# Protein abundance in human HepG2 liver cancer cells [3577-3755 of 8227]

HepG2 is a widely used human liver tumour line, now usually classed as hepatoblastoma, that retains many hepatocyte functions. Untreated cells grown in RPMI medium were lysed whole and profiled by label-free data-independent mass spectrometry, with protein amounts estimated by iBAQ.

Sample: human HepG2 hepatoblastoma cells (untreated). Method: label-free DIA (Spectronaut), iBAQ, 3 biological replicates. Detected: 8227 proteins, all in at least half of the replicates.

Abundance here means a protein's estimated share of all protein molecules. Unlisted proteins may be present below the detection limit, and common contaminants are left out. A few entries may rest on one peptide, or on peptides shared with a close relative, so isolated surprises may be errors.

| gene | accession | name | amount (ppm) | found in |
| --- | --- | --- | --- | --- |
| ATG101 | Q9BSB4 | Autophagy-related protein 101 | 13 | 3/3 |
| TUSC2 | O75896 | Tumor suppressor candidate 2 | 13 | 3/3 |
| SURF6 | O75683 | Surfeit locus protein 6 | 13 | 3/3 |
| PPOX | P50336 | Protoporphyrinogen oxidase | 13 | 3/3 |
| FCF1 | Q9Y324 | rRNA-processing protein FCF1 homolog | 13 | 3/3 |
| PPP4R3B | Q5MIZ7 | Serine/threonine-protein phosphatase 4 regulatory subunit 3B | 13 | 3/3 |
| ABCC1 | P33527 | Multidrug resistance-associated protein 1 | 13 | 3/3 |
| BET1L | Q9NYM9 | BET1-like protein | 13 | 3/3 |
| NFYC | Q13952 | Nuclear transcription factor Y subunit gamma | 13 | 3/3 |
| LENG1 | Q96BZ8 | Leukocyte receptor cluster member 1 | 13 | 3/3 |
| POLRMT | O00411 | DNA-directed RNA polymerase, mitochondrial | 13 | 3/3 |
| MTOR | P42345 | Serine/threonine-protein kinase mTOR | 13 | 3/3 |
| GTPBP6 | O43824 | Putative GTP-binding protein 6 | 13 | 3/3 |
| PLXNB2 | O15031 | Plexin-B2 | 13 | 3/3 |
| TIMM29 | Q9BSF4 | Mitochondrial import inner membrane translocase subunit Tim29 | 13 | 3/3 |
| NOTUM | Q6P988 | Palmitoleoyl-protein carboxylesterase NOTUM | 13 | 3/3 |
| GEMIN7 | Q9H840 | Gem-associated protein 7 | 13 | 3/3 |
| MYH11 | P35749 | Myosin-11 | 13 | 3/3 |
| IRF2BP1 | Q8IU81 | Interferon regulatory factor 2-binding protein 1 | 13 | 3/3 |
| ASRGL1 | Q7L266 | Isoaspartyl peptidase/L-asparaginase | 13 | 3/3 |
| CTR9 | Q6PD62 | RNA polymerase-associated protein CTR9 homolog | 13 | 3/3 |
| NR2C2AP | Q86WQ0 | Nuclear receptor 2C2-associated protein | 13 | 3/3 |
| UPF3B | Q9BZI7 | Regulator of nonsense transcripts 3B | 13 | 3/3 |
| LLGL1 | Q15334 | Lethal(2) giant larvae protein homolog 1 | 13 | 3/3 |
| NME6 | O75414 | Nucleoside diphosphate kinase 6 | 13 | 3/3 |
| KIF13B | Q9NQT8 | Kinesin-like protein KIF13B | 13 | 3/3 |
| TMEM30A | Q9NV96 | Cell cycle control protein 50A | 13 | 3/3 |
| PCBD2 | Q9H0N5 | Pterin-4-alpha-carbinolamine dehydratase 2 | 13 | 3/3 |
| SUOX | P51687 | Sulfite oxidase, mitochondrial | 13 | 3/3 |
| DDC | P20711 | Aromatic-L-amino-acid decarboxylase | 13 | 3/3 |
| RUSF1 | Q96GQ5 | RUS family member 1 | 13 | 3/3 |
| AURKA | O14965 | Aurora kinase A | 13 | 3/3 |
| INF2 | Q27J81 | Inverted formin-2 | 13 | 3/3 |
| PALM2AKAP2 | Q9Y2D5 | PALM2-AKAP2 fusion protein | 13 | 3/3 |
| BLOC1S1 | P78537 | Biogenesis of lysosome-related organelles complex 1 subunit 1 | 13 | 3/3 |
| ACAD8 | Q9UKU7 | Isobutyryl-CoA dehydrogenase, mitochondrial | 13 | 3/3 |
| USP47 | Q96K76 | Ubiquitin carboxyl-terminal hydrolase 47 | 13 | 3/3 |
| PHC2 | Q8IXK0 | Polyhomeotic-like protein 2 | 13 | 3/3 |
| MMTAG2 | Q9BU76 | Multiple myeloma tumor-associated protein 2 | 13 | 3/3 |
| ACTR10 | Q9NZ32 | Actin-related protein 10 | 13 | 3/3 |
| BDH2 | Q9BUT1 | Dehydrogenase/reductase SDR family member 6 | 13 | 3/3 |
| CREG1 | O75629 | Protein CREG1 | 13 | 3/3 |
| COG3 | Q96JB2 | Conserved oligomeric Golgi complex subunit 3 | 13 | 3/3 |
| RAB23 | Q9ULC3 | Ras-related protein Rab-23 | 13 | 3/3 |
| RNGTT | O60942 | mRNA-capping enzyme | 13 | 3/3 |
| ASDURF | L0R819 | ASNSD1 upstream open reading frame protein | 13 | 3/3 |
| TRIM24 | O15164 | Transcription intermediary factor 1-alpha | 13 | 3/3 |
| TAB1 | Q15750 | TGF-beta-activated kinase 1 and MAP3K7-binding protein 1 | 13 | 3/3 |
| RFWD3 | Q6PCD5 | E3 ubiquitin-protein ligase RFWD3 | 13 | 3/3 |
| TMEM70 | Q9BUB7 | Transmembrane protein 70, mitochondrial | 13 | 3/3 |
| CAPN2 | P17655 | Calpain-2 catalytic subunit | 13 | 3/3 |
| TFPI | P10646 | Tissue factor pathway inhibitor | 13 | 3/3 |
| P3H3 | Q8IVL6 | Prolyl 3-hydroxylase 3 | 13 | 3/3 |
| SELENOS | Q9BQE4 | Selenoprotein S | 13 | 3/3 |
| BAIAP2L1 | Q9UHR4 | BAR/IMD domain-containing adapter protein 2-like 1 | 13 | 3/3 |
| ZGPAT | Q8N5A5 | Zinc finger CCCH-type with G patch domain-containing protein | 13 | 3/3 |
| FTH1 | P02794 | Ferritin heavy chain | 13 | 3/3 |
| CLP1 | Q92989 | Polyribonucleotide 5'-hydroxyl-kinase Clp1 | 13 | 3/3 |
| ECSIT | Q9BQ95 | Evolutionarily conserved signaling intermediate in Toll pathway, mitochondrial | 13 | 3/3 |
| AGPAT5 | Q9NUQ2 | 1-acyl-sn-glycerol-3-phosphate acyltransferase epsilon | 13 | 3/3 |
| COG2 | Q14746 | Conserved oligomeric Golgi complex subunit 2 | 13 | 3/3 |
| WDR70 | Q9NW82 | WD repeat-containing protein 70 | 12 | 3/3 |
| HMG20A | Q9NP66 | High mobility group protein 20A | 12 | 3/3 |
| C1orf122 | Q6ZSJ8 | Uncharacterized protein C1orf122 | 12 | 3/3 |
| ATP5IF1 | Q9UII2 | ATPase inhibitor, mitochondrial | 12 | 3/3 |
| CLIP1 | P30622 | CAP-Gly domain-containing linker protein 1 | 12 | 3/3 |
| SUGP1 | Q8IWZ8 | SURP and G-patch domain-containing protein 1 | 12 | 3/3 |
| TP53BP1 | Q12888 | TP53-binding protein 1 | 12 | 3/3 |
| DUS2 | Q9NX74 | tRNA-dihydrouridine(20) synthase [NAD(P)+]-like | 12 | 3/3 |
| ERC1 | Q8IUD2 | ELKS/Rab6-interacting/CAST family member 1 | 12 | 3/3 |
| MOCS2 | O96033 | Molybdopterin synthase sulfur carrier subunit | 12 | 3/3 |
| INIP | Q9NRY2 | SOSS complex subunit C | 12 | 3/3 |
| HDDC3 | Q8N4P3 | Guanosine-3',5'-bis(diphosphate) 3'-pyrophosphohydrolase MESH1 | 12 | 3/3 |
| GINS4 | Q9BRT9 | DNA replication complex GINS protein SLD5 | 12 | 3/3 |
| RIMOC1 | A6NDU8 | RAB7A-interacting MON1-CCZ1 complex subunit 1 | 12 | 3/3 |
| MTG1 | Q9BT17 | Mitochondrial ribosome-associated GTPase 1 | 12 | 3/3 |
| POLR3C | Q9BUI4 | DNA-directed RNA polymerase III subunit RPC3 | 12 | 3/3 |
| THOC5 | Q13769 | THO complex subunit 5 | 12 | 3/3 |
| AKAP8 | O43823 | A-kinase anchor protein 8 | 12 | 3/3 |
| METTL26 | Q96S19 | Methyltransferase-like 26 | 12 | 3/3 |
| WDR4 | P57081 | tRNA (guanine-N(7)-)-methyltransferase non-catalytic subunit WDR4 | 12 | 3/3 |
| CEBPB | P17676 | CCAAT/enhancer-binding protein beta | 12 | 3/3 |
| CDK7 | P50613 | Cyclin-dependent kinase 7 | 12 | 3/3 |
| AKT1S1 | Q96B36 | Proline-rich AKT1 substrate 1 | 12 | 3/3 |
| SKIC3 | Q6PGP7 | Superkiller complex protein 3 | 12 | 3/3 |
| YTHDC1 | Q96MU7 | YTH domain-containing protein 1 | 12 | 3/3 |
| DENND10 | Q8TCE6 | DENN domain-containing protein 10 | 12 | 3/3 |
| CCDC93 | Q567U6 | Coiled-coil domain-containing protein 93 | 12 | 3/3 |
| FAM8A1 | Q9UBU6 | Protein FAM8A1 | 12 | 3/3 |
| COX6A1 | P12074 | Cytochrome c oxidase subunit 6A1, mitochondrial | 12 | 2/3 |
| GID8 | Q9NWU2 | Glucose-induced degradation protein 8 homolog | 12 | 3/3 |
| OCLN | Q16625 | Occludin | 12 | 3/3 |
| PPP2R5E | Q16537 | Serine/threonine-protein phosphatase 2A 56 kDa regulatory subunit epsilon isoform | 12 | 3/3 |
| PLPP3 | O14495 | Phospholipid phosphatase 3 | 12 | 3/3 |
| GNL3L | Q9NVN8 | Guanine nucleotide-binding protein-like 3-like protein | 12 | 3/3 |
| GPX4 | P36969 | Phospholipid hydroperoxide glutathione peroxidase GPX4 | 12 | 3/3 |
| FADS1 | O60427 | Acyl-CoA (8-3)-desaturase | 12 | 3/3 |
| DDX20 | Q9UHI6 | Probable ATP-dependent RNA helicase DDX20 | 12 | 3/3 |
| MAP1S | Q66K74 | Microtubule-associated protein 1S | 12 | 3/3 |
| HGH1 | Q9BTY7 | Protein HGH1 homolog | 12 | 3/3 |
| PRIM2 | P49643 | DNA primase large subunit | 12 | 3/3 |
| THOC7 | Q6I9Y2 | THO complex subunit 7 | 12 | 3/3 |
| ANKRD28 | O15084 | Serine/threonine-protein phosphatase 6 regulatory ankyrin repeat subunit A | 12 | 3/3 |
| VPS18 | Q9P253 | Vacuolar protein sorting-associated protein 18 homolog | 12 | 3/3 |
| EXOC4 | Q96A65 | Exocyst complex component 4 | 12 | 3/3 |
| MDK | P21741 | Midkine | 12 | 3/3 |
| SMIM12 | Q96EX1 | Small integral membrane protein 12 | 12 | 3/3 |
| PPP4R2 | Q9NY27 | Serine/threonine-protein phosphatase 4 regulatory subunit 2 | 12 | 3/3 |
| SRFBP1 | Q8NEF9 | Serum response factor-binding protein 1 | 12 | 3/3 |
| GRIPAP1 | Q4V328 | GRIP1-associated protein 1 | 12 | 3/3 |
| TTC5 | Q8N0Z6 | Tetratricopeptide repeat protein 5 | 12 | 3/3 |
| NPTN | Q9Y639 | Neuroplastin | 12 | 3/3 |
| GRK2 | P25098 | Beta-adrenergic receptor kinase 1 | 12 | 3/3 |
| ABCC2 | Q92887 | ATP-binding cassette sub-family C member 2 | 12 | 3/3 |
| GINS2 | Q9Y248 | DNA replication complex GINS protein PSF2 | 12 | 3/3 |
| CC2D1B | Q5T0F9 | Coiled-coil and C2 domain-containing protein 1B | 12 | 3/3 |
| PIGU | Q9H490 | GPI-anchor transamidase component PIGU | 12 | 3/3 |
| ARL6IP6 | Q8N6S5 | ADP-ribosylation factor-like protein 6-interacting protein 6 | 12 | 3/3 |
| BOD1 | Q96IK1 | Biorientation of chromosomes in cell division protein 1 | 12 | 3/3 |
| MRM1 | Q6IN84 | rRNA methyltransferase 1, mitochondrial | 12 | 3/3 |
| CORO2A | Q92828 | Coronin-2A | 12 | 3/3 |
| RAB13 | P51153 | Ras-related protein Rab-13 | 12 | 3/3 |
| HSD17B7 | P56937 | 3-keto-steroid reductase/17-beta-hydroxysteroid dehydrogenase 7 | 12 | 3/3 |
| TBL1XR1 | Q9BZK7 | F-box-like/WD repeat-containing protein TBL1XR1 | 12 | 3/3 |
| SPIN1 | Q9Y657 | Spindlin-1 | 12 | 3/3 |
| STX17 | P56962 | Syntaxin-17 | 12 | 3/3 |
| ST6GAL1 | P15907 | Beta-galactoside alpha-2,6-sialyltransferase 1 | 12 | 3/3 |
| NIPA1 | Q7RTP0 | Magnesium transporter NIPA1 | 12 | 3/3 |
| CDC23 | Q9UJX2 | Cell division cycle protein 23 homolog | 12 | 3/3 |
| RIOK2 | Q9BVS4 | Serine/threonine-protein kinase RIO2 | 12 | 3/3 |
| AP1S2 | P56377 | AP-1 complex subunit sigma-2 | 12 | 3/3 |
| GOLGA3 | Q08378 | Golgin subfamily A member 3 | 12 | 3/3 |
| LUZP1 | Q86V48 | Leucine zipper protein 1 | 12 | 3/3 |
| FGL1 | Q08830 | Fibrinogen-like protein 1 | 12 | 3/3 |
| STRIP1 | Q5VSL9 | Striatin-interacting protein 1 | 12 | 3/3 |
| NANP | Q8TBE9 | N-acylneuraminate-9-phosphatase | 12 | 3/3 |
| VPS52 | Q8N1B4 | Vacuolar protein sorting-associated protein 52 homolog | 12 | 3/3 |
| CLK1 | P49759 | Dual specificity protein kinase CLK1 | 12 | 3/3 |
| NDUFAF1 | Q9Y375 | Complex I intermediate-associated protein 30, mitochondrial | 12 | 3/3 |
| NUDT9 | Q9BW91 | ADP-ribose pyrophosphatase, mitochondrial | 12 | 3/3 |
| TMEM41B | Q5BJD5 | Transmembrane protein 41B | 12 | 3/3 |
| ACYP1 | P07311 | Acylphosphatase-1 | 12 | 3/3 |
| CAAP1 | Q9H8G2 | Caspase activity and apoptosis inhibitor 1 | 12 | 3/3 |
| MED18 | Q9BUE0 | Mediator of RNA polymerase II transcription subunit 18 | 12 | 3/3 |
| TOR1B | O14657 | Torsin-1B | 12 | 3/3 |
| NPC1 | O15118 | NPC intracellular cholesterol transporter 1 | 12 | 3/3 |
| TPRG1L | Q5T0D9 | Tumor protein p63-regulated gene 1-like protein | 12 | 3/3 |
| STAP2 | Q9UGK3 | Signal-transducing adaptor protein 2 | 12 | 3/3 |
| SRBD1 | Q8N5C6 | S1 RNA-binding domain-containing protein 1 | 12 | 3/3 |
| GPX7 | Q96SL4 | Glutathione peroxidase 7 | 12 | 3/3 |
| EVA1A | Q9H8M9 | Protein eva-1 homolog A | 12 | 3/3 |
| ERGIC3 | Q9Y282 | Endoplasmic reticulum-Golgi intermediate compartment protein 3 | 12 | 3/3 |
| ARFGEF2 | Q9Y6D5 | Brefeldin A-inhibited guanine nucleotide-exchange protein 2 | 12 | 3/3 |
| GFM2 | Q969S9 | Ribosome-releasing factor 2, mitochondrial | 12 | 3/3 |
| GTF3C4 | Q9UKN8 | General transcription factor 3C polypeptide 4 | 12 | 3/3 |
| SERPINE2 | P07093 | Glia-derived nexin | 12 | 3/3 |
| SLC4A1AP | Q9BWU0 | Kanadaptin | 12 | 3/3 |
| RPS6KB1 | P23443 | Ribosomal protein S6 kinase beta-1 | 12 | 3/3 |
| ALG11 | Q2TAA5 | GDP-Man:Man(3)GlcNAc(2)-PP-Dol alpha-1,2-mannosyltransferase | 12 | 3/3 |
| VKORC1 | Q9BQB6 | Vitamin K epoxide reductase complex subunit 1 | 12 | 3/3 |
| CDKN2AIP | Q9NXV6 | CDKN2A-interacting protein | 12 | 3/3 |
| DNAJC17 | Q9NVM6 | DnaJ homolog subfamily C member 17 | 12 | 3/3 |
| SLC27A4 | Q6P1M0 | Long-chain fatty acid transport protein 4 | 12 | 3/3 |
| GINS3 | Q9BRX5 | DNA replication complex GINS protein PSF3 | 12 | 3/3 |
| SGSH | P51688 | N-sulphoglucosamine sulphohydrolase | 12 | 3/3 |
| NME3 | Q13232 | Nucleoside diphosphate kinase 3 | 12 | 3/3 |
| TAF7 | Q15545 | Transcription initiation factor TFIID subunit 7 | 12 | 3/3 |
| LMF2 | Q9BU23 | Lipase maturation factor 2 | 12 | 3/3 |
| GLTP | Q9NZD2 | Glycolipid transfer protein | 12 | 3/3 |
| GALT | P07902 | Galactose-1-phosphate uridylyltransferase | 12 | 3/3 |
| ODR4 | Q5SWX8 | Protein odr-4 homolog | 12 | 3/3 |
| TNKS1BP1 | Q9C0C2 | 182 kDa tankyrase-1-binding protein | 12 | 3/3 |
| ITPR2 | Q14571 | Inositol 1,4,5-trisphosphate-gated calcium channel ITPR2 | 12 | 3/3 |
| TESC | Q96BS2 | Calcineurin B homologous protein 3 | 12 | 3/3 |
| PTPMT1 | Q8WUK0 | Phosphatidylglycerophosphatase and protein-tyrosine phosphatase 1 | 12 | 3/3 |
| FDX1 | P10109 | Adrenodoxin, mitochondrial | 12 | 3/3 |
| ARHGEF12 | Q9NZN5 | Rho guanine nucleotide exchange factor 12 | 12 | 3/3 |
| VPS72 | Q15906 | Vacuolar protein sorting-associated protein 72 homolog | 12 | 3/3 |
| ATXN2 | Q99700 | Ataxin-2 | 12 | 3/3 |